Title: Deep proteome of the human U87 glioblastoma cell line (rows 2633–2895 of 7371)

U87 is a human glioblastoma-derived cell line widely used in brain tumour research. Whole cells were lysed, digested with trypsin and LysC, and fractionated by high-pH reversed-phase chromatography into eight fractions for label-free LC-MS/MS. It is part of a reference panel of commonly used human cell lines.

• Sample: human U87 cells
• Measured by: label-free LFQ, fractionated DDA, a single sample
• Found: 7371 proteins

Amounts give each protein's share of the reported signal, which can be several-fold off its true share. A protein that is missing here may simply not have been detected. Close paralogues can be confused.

2633. ELOVL5 (Very long chain fatty acid elongase 5): 42 ppm
2634. LSM6 (U6 snRNA-associated Sm-like protein LSm6): 42 ppm
2635. CDC73 (Parafibromin): 42 ppm
2636. ANP32E (Acidic leucine-rich nuclear phosphoprotein 32 family member E): 42 ppm
2637. SCAF8 (SR-related and CTD-associated factor 8): 42 ppm
2638. CNOT3 (CCR4-NOT transcription complex subunit 3): 42 ppm
2639. RAB27A (Ras-related protein Rab-27A): 42 ppm
2640. NEMF (Ribosome quality control complex subunit NEMF): 41 ppm
2641. FILIP1L (Filamin A-interacting protein 1-like): 41 ppm
2642. DIP2B (Disco-interacting protein 2 homolog B): 41 ppm
2643. TCF25 (Ribosome quality control complex subunit TCF25): 41 ppm
2644. PBRM1 (Protein polybromo-1): 41 ppm
2645. TRIM2 (Tripartite motif-containing protein 2): 41 ppm
2646. MRPS31 (Small ribosomal subunit protein mS31): 41 ppm
2647. DOCK11 (Dedicator of cytokinesis protein 11): 41 ppm
2648. TBC1D10B (TBC1 domain family member 10B): 41 ppm
2649. BCL2L13 (Bcl-2-like protein 13): 41 ppm
2650. CYP51A1 (Lanosterol 14-alpha demethylase): 41 ppm
2651. RBM26 (RNA-binding protein 26): 41 ppm
2652. TACC1 (Transforming acidic coiled-coil-containing protein 1): 41 ppm
2653. CTCF (Transcriptional repressor CTCF): 41 ppm
2654. RDH14 (Retinol dehydrogenase 14): 41 ppm
2655. XPNPEP3 (Xaa-Pro aminopeptidase 3): 41 ppm
2656. POLDIP3 (Polymerase delta-interacting protein 3): 41 ppm
2657. MAD2L1 (Mitotic spindle assembly checkpoint protein MAD2A): 41 ppm
2658. HSD17B11 (Estradiol 17-beta-dehydrogenase 11): 41 ppm
2659. LRRC16A (LRRC16A protein): 41 ppm
2660. ANKRD28 (Serine/threonine-protein phosphatase 6 regulatory ankyrin repeat subunit A): 41 ppm
2661. ILKAP (Integrin-linked kinase-associated serine/threonine phosphatase 2C): 41 ppm
2662. UBL5 (Ubiquitin-like protein 5): 41 ppm
2663. RIPK1 (Receptor-interacting serine/threonine-protein kinase 1): 41 ppm
2664. EMILIN3 (EMILIN-3): 41 ppm
2665. ELP2 (Elongator complex protein 2): 41 ppm
2666. EMC3 (ER membrane protein complex subunit 3): 40 ppm
2667. STAM2 (Signal transducing adapter molecule 2): 40 ppm
2668. BLM (RecQ-like DNA helicase BLM): 40 ppm
2669. ACTR10 (Actin-related protein 10): 40 ppm
2670. MCU (Calcium uniporter protein, mitochondrial): 40 ppm
2671. TOR1A (Torsin-1A): 40 ppm
2672. ACAT2 (Acetyl-CoA acetyltransferase, cytosolic): 40 ppm
2673. AAMP (Angio-associated migratory cell protein): 40 ppm
2674. CD2BP2 (CD2 antigen cytoplasmic tail-binding protein 2): 40 ppm
2675. BAX (Apoptosis regulator BAX): 40 ppm
2676. ATP5IF1 (ATPase inhibitor, mitochondrial): 40 ppm
2677. GOLGA1 (Golgin subfamily A member 1): 40 ppm
2678. B4DN80 (Peptidyl-prolyl cis-trans isomerase): 40 ppm
2679. SLC39A7 (Zinc transporter SLC39A7): 40 ppm
2680. DCAF7 (DDB1- and CUL4-associated factor 7): 40 ppm
2681. PRP4K (Serine/threonine-protein kinase PRP4 homolog): 40 ppm
2682. RAB11FIP1 (Rab11 family-interacting protein 1): 40 ppm
2683. MAN1B1 (Endoplasmic reticulum mannosyl-oligosaccharide 1,2-alpha-mannosidase): 40 ppm
2684. CSNK1A1/CSNK1A1L (Casein kinase I isoform alpha): 40 ppm
2685. FANCI (Fanconi anemia group I protein): 40 ppm
2686. OSBPL8 (Oxysterol-binding protein-related protein 8): 40 ppm
2687. ABCA1 (Phospholipid-transporting ATPase ABCA1): 40 ppm
2688. TNPO2 (Transportin-2): 40 ppm
2689. CTSL (Procathepsin L): 40 ppm
2690. ADISSP (Adipose-secreted signaling protein): 40 ppm
2691. ZC3H4 (Zinc finger CCCH domain-containing protein 4): 40 ppm
2692. PRAF2 (PRA1 family protein 2): 40 ppm
2693. PALS2 (Protein PALS2): 40 ppm
2694. MRPS35 (Small ribosomal subunit protein mS35): 40 ppm
2695. H6PD (GDH/6PGL endoplasmic bifunctional protein): 40 ppm
2696. NUDCD3 (NudC domain-containing protein 3): 39 ppm
2697. TMED1 (Transmembrane emp24 domain-containing protein 1): 39 ppm
2698. DDRGK1 (DDRGK domain-containing protein 1): 39 ppm
2699. NDUFB5 (NADH dehydrogenase [ubiquinone] 1 beta subcomplex subunit 5, mitochondrial): 39 ppm
2700. DPP7 (Dipeptidyl peptidase 2): 39 ppm
2701. MRPL9 (Large ribosomal subunit protein bL9m): 39 ppm
2702. ENOPH1 (Enolase-phosphatase E1): 39 ppm
2703. PRMT3 (Protein arginine N-methyltransferase 3): 39 ppm
2704. RFC3 (Replication factor C subunit 3): 39 ppm
2705. LSM3 (U6 snRNA-associated Sm-like protein LSm3): 39 ppm
2706. GRWD1 (Glutamate-rich WD repeat-containing protein 1): 39 ppm
2707. MRPS18A (Large ribosomal subunit protein mL66): 39 ppm
2708. PACS1 (Phosphofurin acidic cluster sorting protein 1): 39 ppm
2709. PQBP1 (Polyglutamine-binding protein 1): 39 ppm
2710. MMAB (Corrinoid adenosyltransferase MMAB): 39 ppm
2711. MRPL45 (Large ribosomal subunit protein mL45): 39 ppm
2712. H1-0 (Histone H1.0): 39 ppm
2713. ANKRD17 (Ankyrin repeat domain-containing protein 17): 39 ppm
2714. PREB (Guanine nucleotide-exchange factor SEC12): 39 ppm
2715. VMA12 (Vacuolar ATPase assembly protein VMA12): 39 ppm
2716. PALLD (Palladin): 39 ppm
2717. GCC2 (GRIP and coiled-coil domain-containing protein 2): 39 ppm
2718. UTP6 (U3 small nucleolar RNA-associated protein 6 homolog): 39 ppm
2719. OSBPL9 (Oxysterol-binding protein-related protein 9): 39 ppm
2720. MRPL16 (Large ribosomal subunit protein uL16m): 39 ppm
2721. INTS3 (Integrator complex subunit 3): 39 ppm
2722. PAF1 (RNA polymerase II-associated factor 1 homolog): 39 ppm
2723. HGH1 (Protein HGH1 homolog): 39 ppm
2724. SCAMP2 (Secretory carrier-associated membrane protein 2): 39 ppm
2725. ARHGAP5 (Rho GTPase-activating protein 5): 39 ppm
2726. DHCR24 (Delta(24)-sterol reductase): 39 ppm
2727. TBC1D17 (TBC1 domain family member 17): 39 ppm
2728. TRADD (Tumor necrosis factor receptor type 1-associated DEATH domain protein): 39 ppm
2729. RHOT2 (Mitochondrial Rho GTPase 2): 39 ppm
2730. POLRMT (DNA-directed RNA polymerase, mitochondrial): 39 ppm
2731. NOL9 (Polynucleotide 5'-hydroxyl-kinase NOL9): 39 ppm
2732. PACSIN3 (Protein kinase C and casein kinase substrate in neurons protein 3): 39 ppm
2733. TAX1BP3 (Tax1-binding protein 3): 39 ppm
2734. OTUD6B (Deubiquitinase OTUD6B): 39 ppm
2735. UTP18 (U3 small nucleolar RNA-associated protein 18 homolog): 39 ppm
2736. GOSR1 (Golgi SNAP receptor complex member 1): 39 ppm
2737. MRPS30 (Large ribosomal subunit protein mL65): 39 ppm
2738. ISYNA1 (Inositol-3-phosphate synthase 1): 39 ppm
2739. SYNC (Syncoilin): 38 ppm
2740. GCSH (Glycine cleavage system H protein, mitochondrial): 38 ppm
2741. UBA5 (Ubiquitin-like modifier-activating enzyme 5): 38 ppm
2742. ARFGAP3 (ADP-ribosylation factor GTPase-activating protein 3): 38 ppm
2743. DNAJC3 (DnaJ homolog subfamily C member 3): 38 ppm
2744. EIF2B5 (Translation initiation factor eIF2B subunit epsilon): 38 ppm
2745. UBE4B (Ubiquitin conjugation factor E4 B): 38 ppm
2746. IDI1 (Isopentenyl-diphosphate Delta-isomerase 1): 38 ppm
2747. NCOA7: 38 ppm
2748. TAB1 (TGF-beta-activated kinase 1 and MAP3K7-binding protein 1): 38 ppm
2749. EPN1 (Epsin-1): 38 ppm
2750. HTT (Huntingtin): 38 ppm
2751. DDX41 (Probable ATP-dependent RNA helicase DDX41): 38 ppm
2752. PANK4 (4'-phosphopantetheine phosphatase): 38 ppm
2753. ERAP2 (Endoplasmic reticulum aminopeptidase 2): 38 ppm
2754. CCZ1/CCZ1B (Vacuolar fusion protein CCZ1 homolog): 38 ppm
2755. INTS1 (Integrator complex subunit 1): 38 ppm
2756. ALG1 (Chitobiosyldiphosphodolichol beta-mannosyltransferase): 38 ppm
2757. KGD4 (Alpha-ketoglutarate dehydrogenase component 4): 38 ppm
2758. HMOX1 (Heme oxygenase 1): 38 ppm
2759. PKN2 (Serine/threonine-protein kinase N2): 38 ppm
2760. ACSF3 (Malonate--CoA ligase ACSF3, mitochondrial): 38 ppm
2761. IMP4 (U3 small nucleolar ribonucleoprotein protein IMP4): 38 ppm
2762. MARK2 (Serine/threonine-protein kinase MARK2): 38 ppm
2763. VPS33B (Vacuolar protein sorting-associated protein 33B): 38 ppm
2764. MRPL14 (Large ribosomal subunit protein uL14m): 38 ppm
2765. SNAP23 (Synaptosomal-associated protein 23): 38 ppm
2766. NT5C3 (5-nucleotidase): 38 ppm
2767. SMYD5 (Protein-lysine N-trimethyltransferase SMYD5): 38 ppm
2768. FNTA (Protein farnesyltransferase/geranylgeranyltransferase type-1 subunit alpha): 37 ppm
2769. LZTFL1 (Leucine zipper transcription factor-like protein 1): 37 ppm
2770. LAMTOR5 (Ragulator complex protein LAMTOR5): 37 ppm
2771. RRP15 (RRP15-like protein): 37 ppm
2772. STRBP (Spermatid perinuclear RNA-binding protein): 37 ppm
2773. CCDC9B (Coiled-coil domain-containing protein 9B): 37 ppm
2774. SEH1L (Nucleoporin SEH1): 37 ppm
2775. PPP1R10 (Serine/threonine-protein phosphatase 1 regulatory subunit 10): 37 ppm
2776. RMDN3 (Regulator of microtubule dynamics protein 3): 37 ppm
2777. IKBKG (NF-kappa-B essential modulator): 37 ppm
2778. LIMD1 (LIM domain-containing protein 1): 37 ppm
2779. SMPD4: 37 ppm
2780. CHMP5 (Charged multivesicular body protein 5): 37 ppm
2781. UCK2 (Uridine-cytidine kinase 2): 37 ppm
2782. NXF1 (Nuclear RNA export factor 1): 37 ppm
2783. SEPTIN3 (Neuronal-specific septin-3): 37 ppm
2784. NDC80 (Kinetochore protein NDC80 homolog): 37 ppm
2785. CDK2 (Cyclin-dependent kinase 2): 37 ppm
2786. LYPLAL1 (Lysophospholipase-like protein 1): 37 ppm
2787. ERGIC2 (Endoplasmic reticulum-Golgi intermediate compartment protein 2): 37 ppm
2788. QPCTL (Glutaminyl-peptide cyclotransferase-like protein): 37 ppm
2789. ALAD (Delta-aminolevulinic acid dehydratase): 37 ppm
2790. HMGCS1 (Hydroxymethylglutaryl-CoA synthase, cytoplasmic): 37 ppm
2791. SEC11A (Signal peptidase complex catalytic subunit SEC11A): 37 ppm
2792. SPAG5 (Sperm-associated antigen 5): 37 ppm
2793. AVL9 (Late secretory pathway protein AVL9 homolog): 37 ppm
2794. OVCA2 (Esterase OVCA2): 37 ppm
2795. EXOSC2 (Exosome complex component RRP4): 37 ppm
2796. PNKP (Bifunctional polynucleotide phosphatase/kinase): 37 ppm
2797. RELCH (RAB11-binding protein RELCH): 37 ppm
2798. DOHH (Deoxyhypusine hydroxylase): 37 ppm
2799. EPHA2 (Ephrin type-A receptor 2): 37 ppm
2800. PEX14 (Peroxisomal membrane protein PEX14): 37 ppm
2801. ZMYND8 (MYND-type zinc finger-containing chromatin reader ZMYND8): 37 ppm
2802. CLTB (Clathrin light chain B): 37 ppm
2803. OPTN (Optineurin): 36 ppm
2804. PDF (Peptide deformylase, mitochondrial): 36 ppm
2805. MPZL1 (Myelin protein zero-like protein 1): 36 ppm
2806. ADAM10 (Disintegrin and metalloproteinase domain-containing protein 10): 36 ppm
2807. CD70 (CD70 antigen): 36 ppm
2808. NUP35 (Nucleoporin NUP35): 36 ppm
2809. LYPLA1 (Acyl-protein thioesterase 1): 36 ppm
2810. KIAA0415 (KIAA0415 gene product): 36 ppm
2811. DNAJC19 (Mitochondrial import inner membrane translocase subunit TIM14): 36 ppm
2812. HS1BP3 (HCLS1-binding protein 3): 36 ppm
2813. ERLIN1 (Erlin-1): 36 ppm
2814. MSRA (Mitochondrial peptide methionine sulfoxide reductase): 36 ppm
2815. UBL4A (Ubiquitin-like protein 4A): 36 ppm
2816. MT2A (Metallothionein-2): 36 ppm
2817. ASPSCR1 (Tether containing UBX domain for GLUT4): 36 ppm
2818. LDLR (Low-density lipoprotein receptor): 36 ppm
2819. MRPS24 (Small ribosomal subunit protein uS3m): 36 ppm
2820. MRPL41 (Large ribosomal subunit protein mL41): 36 ppm
2821. OS9 (Protein OS-9): 36 ppm
2822. ERAP1 (Endoplasmic reticulum aminopeptidase 1): 36 ppm
2823. POLR2E (DNA-directed RNA polymerases I, II, and III subunit RPABC1): 36 ppm
2824. TEX264 (Testis-expressed protein 264): 36 ppm
2825. ARMCX3 (Armadillo repeat-containing X-linked protein 3): 36 ppm
2826. MACROD1 (ADP-ribose glycohydrolase MACROD1): 36 ppm
2827. KIF7 (Kinesin-like protein KIF7): 36 ppm
2828. OSBPL3 (Oxysterol-binding protein-related protein 3): 36 ppm
2829. NR2C2AP (Nuclear receptor 2C2-associated protein): 36 ppm
2830. BET1 (BET1 homolog): 36 ppm
2831. ZC3H7A (Zinc finger CCCH domain-containing protein 7A): 36 ppm
2832. Q86U75: 36 ppm
2833. MRPL3 (Large ribosomal subunit protein uL3m): 36 ppm
2834. FIP1L1 (Pre-mRNA 3'-end-processing factor FIP1): 36 ppm
2835. THOC5 (THO complex subunit 5): 36 ppm
2836. ACYP1 (Acylphosphatase-1): 36 ppm
2837. GAPD (glyceraldehyde-3-phosphate dehydrogenase (phosphorylating)): 36 ppm
2838. ZC3HC1 (Zinc finger C3HC-type protein 1): 36 ppm
2839. NSD2 (Histone-lysine N-methyltransferase NSD2): 36 ppm
2840. EXOC6B (Exocyst complex component 6B): 36 ppm
2841. PKLR (Pyruvate kinase PKLR): 36 ppm
2842. UBAP2 (Ubiquitin-associated protein 2): 36 ppm
2843. PPP6C (Serine/threonine-protein phosphatase 6 catalytic subunit): 36 ppm
2844. AKAP11 (A-kinase anchor protein 11): 36 ppm
2845. BAZ1A (Bromodomain adjacent to zinc finger domain protein 1A): 36 ppm
2846. AATF (Protein AATF): 36 ppm
2847. TMEM245 (Transmembrane protein 245): 35 ppm
2848. SLAIN2 (SLAIN motif-containing protein 2): 35 ppm
2849. TBC1D9B (TBC1 domain family member 9B): 35 ppm
2850. SERINC1 (Serine incorporator 1): 35 ppm
2851. BLOC1S2 (Biogenesis of lysosome-related organelles complex 1 subunit 2): 35 ppm
2852. DCTD (Deoxycytidylate deaminase): 35 ppm
2853. EXOC8 (Exocyst complex component 8): 35 ppm
2854. TUBGCP3 (Gamma-tubulin complex component 3): 35 ppm
2855. CERT1 (Ceramide transfer protein): 35 ppm
2856. UTP3 (Something about silencing protein 10): 35 ppm
2857. TTC9C (Tetratricopeptide repeat protein 9C): 35 ppm
2858. RCL1 (RNA 3'-terminal phosphate cyclase-like protein): 35 ppm
2859. EARS2 (Nondiscriminating glutamyl-tRNA synthetase EARS2, mitochondrial): 35 ppm
2860. ADAM9 (Disintegrin and metalloproteinase domain-containing protein 9): 35 ppm
2861. TSC22D4 (TSC22 domain family protein 4): 35 ppm
2862. IRF2BP1 (Interferon regulatory factor 2-binding protein 1): 35 ppm
2863. RPTOR (Regulatory-associated protein of mTOR): 35 ppm
2864. BCAP29 (B-cell receptor-associated protein 29): 35 ppm
2865. ACSF2 (Medium-chain acyl-CoA ligase ACSF2, mitochondrial): 35 ppm
2866. GUK1 (Guanylate kinase): 35 ppm
2867. ASL (Argininosuccinate lyase): 35 ppm
2868. COPS7B (COP9 signalosome complex subunit 7b): 35 ppm
2869. UFSP2 (Ufm1-specific protease 2): 35 ppm
2870. PURB (Transcriptional regulator protein Pur-beta): 35 ppm
2871. RABGGTB (Geranylgeranyl transferase type-2 subunit beta): 35 ppm
2872. QTRT1 (Queuine tRNA-ribosyltransferase catalytic subunit 1): 35 ppm
2873. CRABP2 (Cellular retinoic acid-binding protein 2): 35 ppm
2874. BIRC6 (Dual E2 ubiquitin-conjugating enzyme/E3 ubiquitin-protein ligase BIRC6): 35 ppm
2875. PLGRKT (Plasminogen receptor (KT)): 35 ppm
2876. ELMO2 (Engulfment and cell motility protein 2): 35 ppm
2877. POLD2 (DNA polymerase delta subunit 2): 35 ppm
2878. ARHGEF6 (Rho guanine nucleotide exchange factor 6): 35 ppm
2879. MRPS25 (Small ribosomal subunit protein mS25): 35 ppm
2880. BAHCC1 (BAH and coiled-coil domain-containing protein 1): 35 ppm
2881. NAA35 (N-alpha-acetyltransferase 35, NatC auxiliary subunit): 35 ppm
2882. MPDZ (Multiple PDZ domain protein): 35 ppm
2883. DUS3L (tRNA-dihydrouridine(47) synthase [NAD(P)(+)]-like): 34 ppm
2884. NKRF (NF-kappa-B-repressing factor): 34 ppm
2885. CALB2 (Calretinin): 34 ppm
2886. TIGAR (Fructose-2,6-bisphosphatase TIGAR): 34 ppm
2887. ZNF512 (Zinc finger protein 512): 34 ppm
2888. PSD3 (PH and SEC7 domain-containing protein 3): 34 ppm
2889. PLCL1 (Inactive phospholipase C-like protein 1): 34 ppm
2890. KANK2 (KN motif and ankyrin repeat domain-containing protein 2): 34 ppm
2891. MRPS6 (Small ribosomal subunit protein bS6m): 34 ppm
2892. NCS1 (Neuronal calcium sensor 1): 34 ppm
2893. CLCC1 (Chloride channel CLIC-like protein 1): 34 ppm
2894. NDUFS8 (NADH dehydrogenase [ubiquinone] iron-sulfur protein 8, mitochondrial): 34 ppm
2895. CYP20A1 (Cytochrome P450 20A1): 34 ppm